== Mus musculus Rpl35a, Large ribosomal subunit protein eL33 (entries 1 to 259 of 519) ==

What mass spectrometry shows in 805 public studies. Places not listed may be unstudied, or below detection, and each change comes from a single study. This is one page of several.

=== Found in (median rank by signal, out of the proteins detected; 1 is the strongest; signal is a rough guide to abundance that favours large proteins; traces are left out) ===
  BMA3.1A7 cells; rank 56 of 5500 (1 study)
  pluripotent stem cells; rank 78 of 7000 (1 study)
  hematopoietic progenitor cells; rank 93 of 6600 (1 study)
  CGR8 cells; rank 90 of 6000 (1 study)
  MEF cells; rank 91 of 5100 (1 study)
  leukemia stem cells; rank 110 of 6100 (2 studies, 60 to 170)
  J774A.1 cells; rank 84 of 3200 (2 studies, 57 to 110)
  forebrain excitatory neurons; rank 120 of 4700 (1 study)
  back skin dermis; rank 81 of 1900 (1 study)
  pancreas; rank 160 of 7400 (2 studies, 110 to 210)
  Paneth cells; rank 140 of 4600 (1 study)
  γδT17 cells; rank 160 of 6100 (1 study)
  Paneth cells (Mus musculus with Salmonella enterica); rank 140 of 4600 (1 study)
  immortalized bone marrow-derived macrophages; rank 140 of 4400 (5 studies, 81 to 1900)
  cultured microglia; rank 200 of 7000 (1 study)
  stomach; rank 200 of 7700 (3 studies, 180 to 360)
  blood myeloid cells; rank 190 of 6000 (1 study)
  intestinal crypts; rank 150 of 3800 (2 studies, 56 to 250)
  ear dermis; rank 110 of 2000 (1 study)
  pancreatic cancer organoids; rank 180 of 5100 (1 study)
  KP-1 cells; rank 150 of 3600 (1 study)
  pancreatic epithelial cells; rank 210 of 5400 (1 study)
  embryonic stem cells; rank 200 of 4900 (26 studies, middle half 100 to 340)
  paw skin; rank 240 of 6900 (2 studies, 210 to 280)
  E0771 cells; rank 230 of 6000 (1 study)
  cytotoxic T cells; rank 240 of 6600 (5 studies, 190 to 1300)
  posterior presomitic mesoderm; rank 260 of 7400 (1 study)
  somites; rank 270 of 7500 (1 study)
  cortical projection neurons; rank 120 of 1400 (1 study)
  BV-2 cells; rank 240 of 6000 (5 studies, 130 to 3000)
  anterior presomitic mesoderm; rank 270 of 7500 (1 study)
  blood progenitor cells; rank 290 of 8300 (1 study)
  spinal cord macrophages; rank 290 of 8400 (1 study)
  neuroblastoma tumor; rank 290 of 8200 (2 studies, 200 to 390)
  small intestine; rank 240 of 5200 (3 studies, 130 to 300)
  neural progenitor cells; rank 220 of 4600 (2 studies, 110 to 340)
  small cell lung cancer cells; rank 250 of 5700 (1 study)
  IMG microglial cells; rank 300 of 7700 (2 studies, 290 to 310)
  C2C12 cells; rank 270 of 6100 (2 studies, 210 to 320)
  kidney medullary cells; rank 230 of 4200 (1 study)
  tenocytes; rank 290 of 6200 (1 study)
  marginal zone B cells; rank 260 of 4900 (1 study)
  splenic marginal zone B cells; rank 260 of 4900 (1 study)
  prostate; rank 210 of 3100 (2 studies, 200 to 220)
  spleen; rank 300 of 6300 (12 studies, middle half 210 to 730)
  cardiac outflow tract; rank 290 of 6200 (1 study)
  head; rank 280 of 5800 (1 study)
  calvaria; rank 250 of 4600 (1 study)
  CD8+ T cells; rank 310 of 6500 (15 studies, middle half 99 to 490)
  T cells; rank 280 of 5100 (4 studies, 100 to 510)
  pancreatic cancer cells; rank 330 of 7100 (1 study)
  hematopoietic stem cells; rank 270 of 4900 (2 studies, 270 to 280)
  kidney glomerulus; rank 370 of 8800 (1 study)
  intestinal epithelial cells; rank 340 of 7300 (1 study)
  lens; rank 220 of 3100 (2 studies, 220 to 230)
  jejunum; rank 300 of 5400 (3 studies, 270 to 650)
  muscle stem cells; rank 320 of 5900 (2 studies, 170 to 460)
  RAW264.7 cells (Mus musculus with Streptococcus suis); rank 220 of 2800 (1 study)
  preMegE bone marrow progenitors; rank 270 of 4200 (1 study)
  Hepa 1-6 cells; rank 380 of 7800 (1 study)
  RAW264.7 cells; rank 270 of 3800 (6 studies, 84 to 1100)
  LM3 cells; rank 330 of 5800 (1 study)
  embryo; rank 320 of 5400 (2 studies, 220 to 420)
  Neuro-2a cells; rank 320 of 5200 (4 studies, 240 to 350)
  embryonic fibroblasts; rank 310 of 4800 (26 studies, middle half 190 to 720)
  natural killer cells; rank 310 of 4600 (2 studies, 150 to 480)
  kidney tubules; rank 360 of 6100 (2 studies, 300 to 430)
  neocortex; rank 340 of 5100 (1 study)
  Hoxb8-FL cells; rank 240 of 2600 (1 study)
  primary myoblasts; rank 340 of 5000 (2 studies, 250 to 430)
  skin; rank 240 of 2600 (3 studies, 96 to 250)
  3T3-L1 adipocytes; rank 270 of 3000 (1 study)
  activated B cells; rank 430 of 7800 (2 studies, 180 to 680)
  thymus; rank 440 of 7800 (3 studies, 190 to 660)
  pre-B cells; rank 280 of 3100 (1 study)
  dorsal root ganglion; rank 440 of 7900 (3 studies, 340 to 620)
  lung adenocarcinoma cells; rank 380 of 5500 (1 study)
  cancer-associated fibroblasts; rank 380 of 5500 (1 study)
  colon (Mus musculus with Citrobacter rodentium); rank 360 of 4700 (1 study)
  alveolar macrophages; rank 330 of 4000 (1 study)
  Hoxb8 progenitor cells; rank 360 of 4800 (1 study)
  small intestine epithelium; rank 340 of 4200 (2 studies, 300 to 370)
  gastruloids; rank 370 of 5000 (1 study)
  intestinal organoids; rank 350 of 4600 (3 studies, 240 to 900)
  T-cell blasts; rank 340 of 4100 (1 study)
  intestine; rank 410 of 6000 (4 studies, 270 to 660)
  macrophages; rank 390 of 5500 (2 studies, 370 to 420)
  B16 cells; rank 400 of 5600 (1 study)
  preosteoclasts; rank 400 of 5600 (1 study)
  peritoneal exudate cells; rank 370 of 4700 (1 study)
  cortical neurons; rank 390 of 5200 (8 studies, middle half 330 to 1600)
  GT1-7 cells; rank 340 of 3700 (1 study)
  lymph node T cells; rank 460 of 7000 (1 study)
  submandibular gland; rank 340 of 3900 (1 study)
  large intestine; rank 470 of 7300 (1 study)
  nucleus pulposus; rank 360 of 4300 (1 study)
  CD4+ T cells; rank 440 of 6100 (9 studies, middle half 180 to 560)
  Pfa1 cells; rank 360 of 4100 (1 study)
  bEnd.3 cells; rank 420 of 5300 (2 studies, 370 to 460)
  ileum; rank 340 of 3600 (2 studies, 190 to 490)
  tail tendon; rank 280 of 2300 (1 study)
  peritoneal macrophages; rank 480 of 6800 (1 study)
  neural stem cells; rank 350 of 3600 (4 studies, 140 to 810)
  spleen B cells; rank 450 of 5900 (2 studies, 410 to 500)
  primary neurons; rank 420 of 5000 (2 studies, 220 to 630)
  Ba/F3 cells; rank 420 of 4900 (3 studies, 410 to 800)
  mIMCD-3 cells; rank 430 of 5100 (2 studies, 160 to 700)
  RIL-175 cells; rank 260 of 1900 (1 study)
  pelvis; rank 470 of 6100 (1 study)
  NIH-3T3 cells; rank 400 of 4300 (9 studies, middle half 310 to 580)
  J774A.1 cells (Mus musculus with Mycobacterium smegmatis); rank 130 of 430 (1 study)
  activated splenocytes; rank 440 of 5000 (1 study)
  KPK cells; rank 380 of 3700 (1 study)
  glomerulus; rank 400 of 4200 (5 studies, 370 to 1300)
  spinal cord stem cell cultures; rank 440 of 4900 (1 study)
  immortalized macrophages; rank 370 of 3400 (2 studies, 310 to 440)
  testis; rank 480 of 5500 (8 studies, middle half 420 to 800)
  C2C12 myoblasts; rank 270 of 1700 (1 study)
  forearm bone; rank 530 of 6400 (1 study)
  MutuDC cells; rank 540 of 6400 (1 study)
  blastocyst; rank 440 of 4200 (5 studies, 130 to 2400)
  embryo head; rank 580 of 7400 (1 study)
  preCFU-E bone marrow progenitors; rank 460 of 4400 (1 study)
  spermatocytes; rank 580 of 7000 (1 study)
  granulosa cells; rank 400 of 3200 (1 study)
  bone marrow; rank 370 of 2600 (5 studies, 180 to 1500)
  ileum (Mus musculus with Schistosoma mansoni); rank 230 of 1100 (1 study)
  EpH4 cells; rank 300 of 1800 (1 study)
  lung tumor-derived cells; rank 310 of 1800 (1 study)
  adipose tissue; rank 590 of 6500 (1 study)
  induced regulatory T cells; rank 450 of 3800 (1 study)
  LLC cells; rank 550 of 5500 (1 study)
  hepatocytes; rank 530 of 4900 (4 studies, 93 to 1100)
  spermatogonia; rank 580 of 5900 (2 studies, 580 to 600)
  ovary; rank 630 of 6900 (2 studies, 540 to 720)
  bone marrow monocytes; rank 490 of 4100 (1 study)
  skin fibroblasts; rank 560 of 5400 (1 study)
  mammary tumor cells; rank 410 of 2800 (2 studies, 140 to 680)
  thoracic aorta; rank 690 of 7900 (1 study)
  microglia; rank 590 of 5600 (10 studies, middle half 290 to 1000)
  pancreatic islets; rank 600 of 5500 (7 studies, 290 to 1300)
  sublingual gland; rank 500 of 3900 (1 study)
  Hoxb8-derived macrophages; rank 580 of 5100 (2 studies, 460 to 710)
  AML cells; rank 610 of 5600 (1 study)
  femur; rank 650 of 6200 (1 study)
  cerebellum; rank 630 of 5700 (8 studies, middle half 510 to 1300)
  heart left ventricle; rank 560 of 4600 (4 studies, 350 to 1500)
  naive CD8+ T cells; rank 570 of 4700 (2 studies, 240 to 900)
  liver sinusoidal endothelial cells; rank 680 of 6500 (1 study)
  distal colon; rank 650 of 6000 (1 study)
  C2C12 myotubes; rank 510 of 3700 (4 studies, 88 to 2400)
  bone marrow-derived dendritic cells (Mus musculus with Murine coronavirus); rank 430 of 2600 (1 study)
  LSK hematopoietic stem and progenitor cells; rank 340 of 1500 (1 study)
  cardiomyocytes; rank 660 of 5800 (2 studies, 540 to 780)
  cecum; rank 560 of 4200 (1 study)
  cecal submucosal edema; rank 400 of 2100 (1 study)
  colonic mucus; rank 340 of 1500 (1 study)
  splenic red pulp macrophages; rank 700 of 6400 (1 study)
  hippocampal CA pyramidal cell layer; rank 540 of 3800 (1 study)
  bone marrow pro/pre-B cells; rank 570 of 4200 (1 study)
  AML12 cells; rank 570 of 4100 (3 studies, 180 to 650)
  gastric epithelial cells; rank 590 of 4400 (1 study)
  lineage-negative bone marrow cells; rank 570 of 4000 (1 study)
  Th17 cells; rank 620 of 4600 (2 studies, 300 to 930)
  Th2 cells; rank 770 of 7200 (2 studies, 410 to 1100)
  morula; rank 450 of 2400 (4 studies, 210 to 1400)
  peritoneal mast cells; rank 630 of 4700 (1 study)
  proximal colon; rank 720 of 5900 (1 study)
  CT26 cells; rank 430 of 2100 (1 study)
  Pfa1 embryonic fibroblasts; rank 410 of 1900 (1 study)
  mast cells; rank 770 of 6600 (1 study)
  colon; rank 560 of 3400 (11 studies, middle half 300 to 760)
  skeletal muscle fibers; rank 370 of 1500 (3 studies, 340 to 980)
  back skin; rank 590 of 3600 (1 study)
  Hoxb8-derived neutrophils; rank 610 of 3900 (1 study)
  liver; rank 680 of 4800 (85 studies, middle half 470 to 930)
  B16-F10 cells; rank 860 of 7400 (1 study)
  calvarial osteoblasts; rank 700 of 4800 (1 study)
  bone marrow-derived macrophages; rank 660 of 4300 (12 studies, middle half 270 to 990)
  podocytes; rank 600 of 3500 (1 study)
  MPC3 cells; rank 510 of 2500 (1 study)
  N9 microglia; rank 810 of 6300 (1 study)
  bone marrow-derived macrophages (Mus musculus with Mycobacterium avium); rank 480 of 2100 (1 study)
  mesangial cells; rank 610 of 3500 (1 study)
  retinal progenitor cells; rank 720 of 4700 (1 study)
  cortical thymic epithelial cells; rank 570 of 2900 (1 study)
  glomerular endothelial cells; rank 680 of 4000 (1 study)
  cortical GFP-negative cells; rank 680 of 3900 (2 studies, 620 to 740)
  oocytes; rank 570 of 2800 (6 studies, 310 to 1000)
  B cells; rank 850 of 6000 (3 studies, 400 to 2500)
  frontal cortex; rank 720 of 4200 (3 studies, 640 to 2800)
  muscle-tendon junction; rank 650 of 3400 (1 study)
  lung; rank 840 of 5700 (19 studies, middle half 450 to 1400)
  Purkinje cells; rank 570 of 2600 (1 study)
  Y1 cells; rank 650 of 3400 (1 study)
  extensor digitorum longus muscle; rank 660 of 3400 (2 studies, 550 to 770)
  soleus muscle; rank 780 of 4800 (5 studies, 530 to 1200)
  cortical cultures (Mus musculus with Human alphaherpesvirus 1); rank 730 of 4100 (1 study)
  CLU177 cells; rank 740 of 4100 (1 study)
  hippocampal neurons; rank 980 of 7300 (2 studies, 780 to 1200)
  cortical cultures; rank 750 of 4200 (1 study)
  dentate gyrus granule cell layer; rank 710 of 3700 (1 study)
  gonadal white adipocytes; rank 1000 of 7600 (1 study)
  fibroblasts; rank 930 of 6400 (2 studies, 860 to 1000)
  skeletal muscle; rank 690 of 3500 (14 studies, middle half 560 to 960)
  kidney (Mus musculus with Mouse kidney parvovirus); rank 540 of 2100 (1 study)
  osteoclasts; rank 700 of 3400 (1 study)
  fetal liver HSPCs; rank 740 of 3800 (1 study)
  gonadal adipose tissue; rank 1000 of 6400 (1 study)
  subcutaneous white adipose tissue; rank 980 of 6100 (3 studies, 980 to 1300)
  subcutaneous adipose tissue; rank 1000 of 6200 (2 studies, 860 to 1100)
  4-cell embryo; rank 720 of 3300 (2 studies, 520 to 930)
  olfactory bulb; rank 910 of 5200 (2 studies, 730 to 1100)
  right ventricle; rank 890 of 4900 (3 studies, 700 to 2100)
  brown adipose tissue; rank 830 of 4300 (11 studies, middle half 770 to 1300)
  bone marrow-derived dendritic cells; rank 680 of 2900 (2 studies, 500 to 870)
  left ventricle; rank 880 of 4800 (5 studies, 640 to 2200)
  bone marrow neutrophils; rank 800 of 3800 (2 studies, 770 to 820)
  kidney; rank 920 of 5100 (26 studies, middle half 760 to 1300)
  circle of Willis; rank 820 of 4000 (1 study)
  spinal cord neural stem cells; rank 970 of 5400 (1 study)
  8-cell embryo; rank 660 of 2400 (3 studies, 280 to 1200)
  periodontal ligament; rank 300 of 500 (1 study)
  blood basophils; rank 820 of 3700 (1 study)
  epididymal white adipose tissue; rank 940 of 4800 (5 studies, 220 to 2900)
  iKras PDAC cells; rank 970 of 5100 (1 study)
  germinal vesicle oocytes; rank 840 of 3800 (2 studies, 780 to 910)
  primary hepatocytes; rank 970 of 4900 (2 studies, 540 to 1400)
  NSC-34 cells; rank 1100 of 6300 (1 study)
  splenic CD4+ T cells; rank 570 of 1700 (1 study)
  motor cortex; rank 640 of 2100 (1 study)
  spinal cord; rank 820 of 3400 (4 studies, 560 to 1100)
  late 1-cell embryo; rank 1000 of 5200 (2 studies, 390 to 1600)
  tendon; rank 680 of 2300 (3 studies, 85 to 1100)
  round spermatids; rank 1100 of 6100 (2 studies, 590 to 1600)
  forebrain; rank 1200 of 7600 (1 study)
  embryonic cerebral cortex; rank 1100 of 6200 (2 studies, 670 to 1600)
  type II pneumocytes; rank 580 of 1600 (1 study)
  colon epithelium (Mus musculus with Citrobacter rodentium); rank 1200 of 6300 (1 study)
  neural retina; rank 1200 of 6200 (2 studies, 340 to 2000)
  cardiac endothelial cells; rank 690 of 2100 (1 study)
  brainstem; rank 1000 of 5000 (2 studies, 540 to 1500)
  sciatic nerve; rank 1200 of 6400 (5 studies, 600 to 1700)
  heart; rank 930 of 3800 (28 studies, middle half 750 to 1200)
  lymph node fibroblastic reticular cells; rank 790 of 2800 (1 study)
  colon epithelial cells; rank 1000 of 4700 (5 studies, 360 to 2600)
  gastrocnemius muscle; rank 880 of 3400 (4 studies, 710 to 1000)
  saliva; rank 820 of 2700 (1 study)
  retina; rank 1100 of 4500 (11 studies, middle half 820 to 1300)
  colon secretory progenitor cells; rank 530 of 1100 (1 study)
  reticulocytes; rank 710 of 2000 (1 study)
  quadriceps muscle; rank 890 of 3100 (3 studies, 810 to 1100)
  MIN6 cells; rank 1200 of 5600 (2 studies, 990 to 1400)
  MH22a cells; rank 1300 of 6300 (1 study)
  pericytes; rank 1200 of 5000 (1 study)
  hypothalamus; rank 1300 of 6200 (4 studies, 810 to 1900)
  visceral adipose tissue; rank 1300 of 6300 (2 studies, 840 to 1800)
  reprogrammed hepatocytes; rank 1000 of 3800 (1 study)
  cultured hippocampal neurons; rank 1100 of 4400 (1 study)